## Mus musculus Lypd11 – Ly6/PLAUR domain containing 11

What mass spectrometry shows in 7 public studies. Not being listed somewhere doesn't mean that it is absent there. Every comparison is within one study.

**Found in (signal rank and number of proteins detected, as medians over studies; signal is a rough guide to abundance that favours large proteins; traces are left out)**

sperm: rank 720 of 4200 (3 studies, 170 to 1100)
testis: rank 2600 of 5900 (3 studies, 620 to 5600)

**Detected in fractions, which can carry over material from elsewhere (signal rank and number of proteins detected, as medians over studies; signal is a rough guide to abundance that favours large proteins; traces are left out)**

pachytene/diplotene/diakinesis spermatocytes, chromatin: rank 430 of 2000 (1 study)